# Lhpp (Phospholysine phosphohistidine inorganic pyrophosphate phosphatase) in Mus musculus [Q9D7I5]

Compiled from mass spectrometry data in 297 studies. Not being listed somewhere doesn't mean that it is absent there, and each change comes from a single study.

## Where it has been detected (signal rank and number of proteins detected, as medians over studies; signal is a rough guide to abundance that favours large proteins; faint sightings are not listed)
mini-oocytes	no. 450 of 6000 (1 study)
oocytes	no. 390 of 2400 (4 studies, 270 to 1900)
gastruloids	no. 740 of 4400 (1 study)
rectus femoris muscle	no. 720 of 2700 (1 study)
germinal vesicle oocytes	no. 910 of 3800 (2 studies, 860 to 960)
posterior presomitic mesoderm	no. 1400 of 7400 (1 study)
full-grown oocytes	no. 900 of 3200 (2 studies, 530 to 1300)
8-cell embryo	no. 840 of 2400 (3 studies, 820 to 3100)
2-cell embryo	no. 790 of 1800 (2 studies, 750 to 840)
metaphase II oocytes	no. 780 of 1600 (1 study)
anterior presomitic mesoderm	no. 1800 of 7500 (1 study)
MII oocytes	no. 1300 of 3800 (4 studies, 450 to 2800)
hepatoma cells	no. 2000 of 8600 (1 study)
1-cell embryo	no. 1000 of 2000 (2 studies, 840 to 1100)
liver	no. 1600 of 5100 (73 studies, middle half 1100 to 2300)
somites	no. 2000 of 7500 (1 study)
lens fiber cells	no. 1100 of 2300 (1 study)
4-cell embryo	no. 1100 of 2000 (3 studies, 840 to 2700)
oocytes and preimplantation embryos	no. 1200 of 2600 (1 study)
gastrocnemius muscle	no. 1400 of 3400 (4 studies, 1000 to 1900)
small intestine	no. 2000 of 6900 (1 study)
heart left ventricle	no. 1600 of 4200 (3 studies, 1500 to 2100)
right atrium	no. 1900 of 5500 (1 study)
spermatocytes	no. 2100 of 7000 (1 study)
muscle	no. 1500 of 3500 (1 study)
subcutaneous adipose tissue	no. 2100 of 6200 (2 studies, 2000 to 2300)
quadriceps muscle	no. 1800 of 4200 (2 studies)
right ventricle	no. 2000 of 4900 (3 studies, 1900 to 3000)
testis	no. 2400 of 7200 (5 studies, 1800 to 3100)
visceral adipose tissue	no. 2300 of 6400 (2 studies, 1900 to 2600)
late 2-cell embryo	no. 2100 of 5200 (2 studies, 1400 to 2800)
intestine	no. 2300 of 6000 (4 studies, 1100 to 2800)
tibialis anterior muscle	no. 1400 of 2300 (2 studies, 1200 to 1600)
jejunum	no. 2200 of 5400 (3 studies, 1600 to 4300)
retina	no. 2200 of 5300 (6 studies, 1100 to 3500)
morula	no. 2000 of 4300 (2 studies, 850 to 3100)
AML cells	no. 2300 of 5600 (1 study)
Hepa 1-6 cells	no. 2800 of 7800 (1 study)
left ventricle	no. 2200 of 4900 (4 studies, 1600 to 3200)
cortical cultures (Mus musculus with Human alphaherpesvirus 1)	no. 2000 of 4100 (1 study)
thoracic aorta	no. 2800 of 7900 (1 study)
spermatogonia	no. 2700 of 7300 (1 study)
medial prefrontal cortex	no. 1600 of 2400 (1 study)
cultured hippocampal neurons	no. 2200 of 4400 (1 study)
immortalized bone marrow-derived macrophages	no. 2100 of 3900 (2 studies, 2000 to 2200)
primary hepatocytes	no. 2300 of 4900 (2 studies, 1400 to 3300)
left atrium	no. 2400 of 5500 (1 study)
astrocytes	no. 2700 of 6800 (2 studies, 2300 to 3200)
cerebrospinal fluid	no. 1800 of 2800 (1 study)
cortical neurons (Mus musculus with West Nile virus)	no. 2300 of 4800 (1 study)
NCU10K cells	no. 2000 of 3600 (1 study)
late 1-cell embryo	no. 2500 of 5200 (2 studies, 2000 to 2900)
skeletal muscle	no. 2000 of 3500 (6 studies, 1200 to 3100)
embryonic stem cells	no. 2700 of 6100 (3 studies, 2500 to 3800)
NSC-34 cells	no. 2800 of 6300 (1 study)
aorta	no. 2400 of 4600 (2 studies, 2300 to 2500)
ovary	no. 3000 of 6900 (2 studies, 2400 to 3600)
RAW264.7 cells	no. 1900 of 2800 (1 study)
cortical cultures	no. 2300 of 4200 (1 study)
heart	no. 2500 of 4900 (10 studies, middle half 2100 to 3000)
Y1 cells	no. 2200 of 3400 (1 study)
embryonic cerebral cortex	no. 2700 of 5300 (1 study)
neural retina	no. 3000 of 6200 (2 studies, 2800 to 3100)
cecum	no. 2400 of 4200 (1 study)
soleus muscle	no. 2500 of 4500 (4 studies, 950 to 2700)
small intestine epithelium	no. 2500 of 4200 (2 studies, 2400 to 2600)
B16 cells	no. 2900 of 5600 (1 study)
GT1-7 cells	no. 2400 of 3700 (1 study)
pluripotent stem cells	no. 3300 of 7000 (1 study)
brain	no. 3000 of 5800 (21 studies, middle half 2400 to 3600)
cerebellum	no. 3200 of 6800 (2 studies, 2600 to 3900)
embryo	no. 2900 of 5400 (2 studies, 2100 to 3700)
epididymal white adipose tissue	no. 3100 of 6200 (3 studies, 1800 to 4200)
spinal cord stem cell cultures	no. 3500 of 7700 (1 study)
brown adipose tissue	no. 3100 of 6000 (3 studies, 2800 to 3300)
submandibular gland	no. 2400 of 3600 (1 study)
BV-2 cells	no. 3400 of 7100 (2 studies, 3000 to 3800)
spinal cord	no. 3000 of 5400 (2 studies, 1800 to 4200)
cortex	no. 3000 of 5400 (2 studies, 2800 to 3100)
hippocampus	no. 2900 of 5000 (24 studies, middle half 2100 to 3300)
IMG microglial cells	no. 3600 of 7700 (2 studies, 3400 to 3800)
Hoxb8-derived macrophages	no. 3000 of 5100 (2 studies, 2100 to 3900)
corpus callosum	no. 3000 of 5100 (2 studies, 2700 to 3300)
gonadal white adipocytes	no. 3700 of 7600 (1 study)
thalamus	no. 4000 of 8800 (1 study)
striatum	no. 3300 of 6100 (6 studies, 1500 to 5400)
dentate gyrus	no. 2900 of 4700 (1 study)
hippocampal neurons	no. 3700 of 7300 (2 studies, 2900 to 4400)
blastocyst	no. 2800 of 4200 (1 study)
retinal progenitor cells	no. 3000 of 4700 (1 study)
colon	no. 4100 of 8800 (3 studies, 2600 to 4100)
sciatic nerve	no. 3600 of 6700 (4 studies, 3000 to 4900)
cortical neurons	no. 3500 of 6500 (4 studies, 2600 to 4400)
cerebral cortex	no. 3600 of 6900 (6 studies, 1900 to 4800)
prefrontal cortex	no. 3400 of 6200 (3 studies, 2300 to 4400)
Hoxb8 progenitor cells	no. 3000 of 4800 (1 study)
lung	no. 3800 of 7300 (6 studies, 2900 to 5500)
microglia	no. 3600 of 6500 (4 studies, 1700 to 5200)
MIN6 cells	no. 4200 of 8300 (1 study)
nucleus accumbens	no. 3400 of 5400 (1 study)
lung fibroblasts	no. 3900 of 7100 (1 study)
hepatocytes	no. 3800 of 6600 (3 studies, 2100 to 4100)
cardiac outflow tract	no. 3700 of 6200 (1 study)
B16-F10 cells	no. 4100 of 7400 (1 study)
primary neurons	no. 4500 of 9200 (1 study)
blood progenitor cells	no. 4300 of 8300 (1 study)
bone marrow-derived macrophages	no. 4000 of 7000 (4 studies, 2000 to 4700)
preosteoclasts	no. 3600 of 5600 (1 study)
cultured microglia	no. 4000 of 7000 (1 study)
kidney	no. 4000 of 6800 (3 studies, 2700 to 6900)
spleen	no. 4500 of 8500 (4 studies, 3000 to 5900)
mast cells	no. 4000 of 6600 (1 study)
round spermatids	no. 4200 of 7000 (1 study)
ileum	no. 3900 of 6100 (1 study)
forebrain	no. 4400 of 7600 (1 study)
N9 microglia	no. 4000 of 6300 (1 study)
LM3 cells	no. 3900 of 5800 (1 study)
hypothalamus	no. 4000 of 6200 (2 studies)
thymus	no. 4600 of 7900 (2 studies, 4300 to 4800)
liver sinusoidal endothelial cells	no. 4200 of 6500 (1 study)
stomach	no. 4700 of 8000 (2 studies, 3500 to 5800)
neural stem cells	no. 4300 of 6500 (2 studies, 2700 to 5800)
cortical astrocytes	no. 4500 of 6500 (1 study)
spinal cord macrophages	no. 5100 of 8400 (1 study)
dorsal root ganglion	no. 5700 of 8800 (2 studies, 5500 to 5900)
embryonic fibroblasts	no. 5600 of 8400 (2 studies, 5000 to 6200)

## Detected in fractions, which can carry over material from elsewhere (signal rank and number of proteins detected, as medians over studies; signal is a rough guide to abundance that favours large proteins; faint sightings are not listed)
cortical neuron neurites, neurites	no. 1200 of 4500 (1 study)
hippocampus, cytosol	no. 1800 of 7800 (1 study)
liver, cytoplasm	no. 1700 of 6600 (1 study)
cerebral cortex, cytosol	no. 2200 of 8200 (1 study)

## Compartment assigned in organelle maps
cytoplasm	liver

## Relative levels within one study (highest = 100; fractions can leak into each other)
left ventricle 100, right ventricle 83, right atrium 82, left atrium 42
hippocampus 100, cerebral cortex 76, cerebellum 41
liver 100, brain 33, kidney 20
hippocampus 100, septum 86, striatum 84, olfactory bulb 73, down to cerebellum 47

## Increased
CD3/CD28 activation for 48 h vs non-stimulated, empty vector [primary CD4+ T cells from mice transduced with an empty vector]: quantified only in Control 48 h (n=4)
CD3/CD28 stimulation for 48 h vs not stimulated, Foxk1 knockout [CD8+ T cells from wild-type mice]: quantified only in KO 48 h (n=4)
epiblast-like cells (48 h differentiation) vs naive embryonic stem cells, both wild type [epiblast-like cells differentiated for 48 h from mouse J1 embryonic stem cells vs naive mouse J1 embryonic stem cells cultured in 2i/LIF]: 1.5-fold (n=3)
Ctu1 knockout vs control, both with 50 nM rapamycin [mouse EPP2 pancreatic cancer cells with doxycycline-induced Cas9]: 1.6-fold (n=5)
Elp3 knockout vs control, both with 50 nM rapamycin [mouse EPP2 pancreatic cancer cells with doxycycline-induced Cas9]: 1.9-fold (n=5)
50 nM rapamycin (40 h) vs DMSO in Elp3 knockout cells [mouse EPP2 pancreatic cancer cells with doxycycline-induced Cas9]: 1.5-fold (n=5)
48 h vs 0 h [mouse embryonic stem cell-derived gastruloids]: 3.7-fold (n=3)
72 h vs 0 h [mouse embryonic stem cell-derived gastruloids]: 15-fold (n=3)
96 h vs 0 h [mouse embryonic stem cell-derived gastruloids]: 19-fold (n=3)
120 h vs 0 h [mouse embryonic stem cell-derived gastruloids]: 16-fold (n=3)
Alpk3 W1538X mutant (control AAV9) vs wild type [hearts of adult C57BL/6J mice]: 1.5-fold (n=5)
differentiated enterocyte-like state (Wnt inhibition with IWP-2) vs crypt-like state (Wnt stimulation with CHIR99021) [mini-gut organoids grown from mouse Lgr5+ intestinal stem cells in Matrigel]: 2-fold (n=3)
differentiated (Wnt inhibition, IWP-2) vs crypt-like (Wnt stimulation, CHIR99021) [mini-gut organoids grown in Matrigel from mouse Lgr5+ intestinal stem cells]: 2-fold (n=3)
NPLC0393 vs no NPLC0393, both with CCl4 [liver of male C57BL/6 mice]: 3.6-fold (n=3)
4 weeks vs 1 week of age [liver of C57BL/6J mice]: 4.4-fold (n=10)
high-fat diet vs regular chow diet, 6 months [liver of Ldlr-deficient mice]: 2.8-fold (n=6)
p62 T352A knock-in vs p62 wild type, both with hepatocyte Atg7 knockout [cytoplasmic fraction of livers from 3-month-old C57BL/6 mice]: 5.1-fold
Neisseria OMVs (50 µg/mL, 24 h) vs PBS [mouse macrophages in culture]: 1.7-fold (n=3)
Ndufs4 knockout vs non-targeting control [allograft tumors of mouse melanoma cells grown in C57BL/6 mice]: 1.7-fold (n=4)
E15.5 vs E14 [neocortex lysate of CD-1 mice]: 3.6-fold (n=3)
postnatal day 5 vs day 2 [oocytes isolated from mouse ovaries]: 2.6-fold (n=6)
postnatal day 10 vs day 5 [oocytes isolated from mouse ovaries]: 1.5-fold (n=6)
24 h 2D culture of primary hepatocytes vs whole liver [primary hepatocytes isolated from liver of adult male C57BL/6NTac mice and 2D-cultured vs liver of adult male C57BL/6NTac mice]: 3.2-fold (n=8)

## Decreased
blastocyst vs full-grown oocyte [blastocysts from C57BL/6J female x PWK/PhJ male mice, cultured in vitro from 8-cell embryos vs full-grown oocytes of C57BL/6J female mice]: 11-fold (n=2)
4 weeks vs 1 week of age [brain of C57BL/6J mice]: 1.6-fold (n=9)
7-nitroindazole vs untreated, in Cntnap2 knockout [cerebral cortex of 6-week-old male mice]: 1.7-fold (n=4)
Hpb infection (day 14) vs naive, in control mice [duodenum of adult MCPT5WT x ST2f/f littermate control mice]: 3.3-fold (n=4)
Hpb infection (day 14) vs naive, in mast cell ST2 cKO mice [duodenum of adult MCPT5Cre x ST2f/f mast cell ST2 conditional knockout mice]: 3.2-fold (n=4)
RDEB vs wild type, 10 weeks old [forepaws of mice]: 4.8-fold (n=3)
muscle-specific Taz knockout vs wild type, both on high-fat control diet [gastrocnemius muscle of adult male mice]: 1.6-fold (n=5)
COX10 knockout vs wild type [gastrocnemius muscle of adult male mice]: 2.3-fold (n=3)
CMTR1 conditional knockout (Emx1-Cre) vs wild type [hippocampus of 10-week-old male mice]: 1.4-fold (n=4)
CCl4 vs olive oil control [liver of male C57BL/6 mice]: 7-fold (n=3)
hepatocyte Tsc1 knockout vs wild type [livers of adult female mice after 24 h fasting]: 1.3-fold (n=4)
hepatocyte Tsc1 knockout with RagA GTP vs wild type [livers of adult female mice after 24 h fasting]: 2.7-fold (n=4)
hepatocyte-specific Atg7 knockout vs control [cytoplasmic fraction of livers from 3-month-old C57BL/6 mice]: 7.4-fold
voluntary wheel running vs sedentary, female mice at ZT16 [quadriceps muscle of young mice]: 1.6-fold (n=3)
imiquimod with vehicle gel vs vehicle gel only [back skin of adult mice]: 2.3-fold (n=6)
zygotene vs leptotene spermatocytes [sorted male germ cells from mouse testis]: 2.1-fold (n=3)

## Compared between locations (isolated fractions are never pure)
brain capillary fraction vs whole brain lysate [Mus musculus]: quantified only in whole brain (n=4)
isolated brain endothelial cells vs full brain tissue [Mus musculus]: 11-fold lower (n=4)
cTECs vs mTECs [Mus musculus]: 1.7-fold lower (n=3)
BFP-positive vs reporter-negative cells [FACS-sorted cells from mouse embryonic stem cell-derived gastruloids]: 1.7-fold lower (n=3)
GFP-positive vs reporter-negative cells [FACS-sorted cells from mouse embryonic stem cell-derived gastruloids]: 1.9-fold higher (n=3)
RFP-positive vs reporter-negative cells [FACS-sorted cells from mouse embryonic stem cell-derived gastruloids]: 2.8-fold lower (n=3)
left atrium vs left ventricle [heart tissue of mice]: 2.3-fold lower (n=3)
lobule layer 8 vs lobule layer 1 [hepatocytes sorted by CD73 and E-cadherin from mouse liver]: 120-fold lower (n=5)
liver vs brain [Mus musculus]: 3-fold higher (n=2)
pDC vs cDC2 [Mus musculus]: 3.4-fold lower (n=4)